# MSMEG_2839 Transcriptional accessory protein, Mycolicibacterium smegmatis

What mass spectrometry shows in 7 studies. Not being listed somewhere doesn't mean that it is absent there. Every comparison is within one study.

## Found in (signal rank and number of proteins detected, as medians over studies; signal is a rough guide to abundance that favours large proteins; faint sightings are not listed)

  cultured cells; rank 220 of 2800 (7 studies, 140 to 690)

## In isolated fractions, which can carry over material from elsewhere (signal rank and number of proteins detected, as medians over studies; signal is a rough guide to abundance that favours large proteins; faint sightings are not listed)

  cultured cells, ribosomes; rank 77 of 3100 (1 study)

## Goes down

  heat shock 45 °C for 3 h vs 37 °C, wild type — Mycolicibacterium smegmatis MC2 155 cultures grown in 7H9 medium — 1.5× (n=3)